lypla2 (palmitoyl-protein hydrolase), Xenopus tropicalis

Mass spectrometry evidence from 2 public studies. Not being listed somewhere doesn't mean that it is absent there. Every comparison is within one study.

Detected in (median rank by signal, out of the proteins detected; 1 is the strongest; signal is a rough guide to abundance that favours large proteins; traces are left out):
  embryo — #620 of 1900 (1 study)
  toe tip with claw — #1100 of 2100 (1 study)
  back skin — #1200 of 2100 (1 study)
  toe tip — #1400 of 2300 (1 study)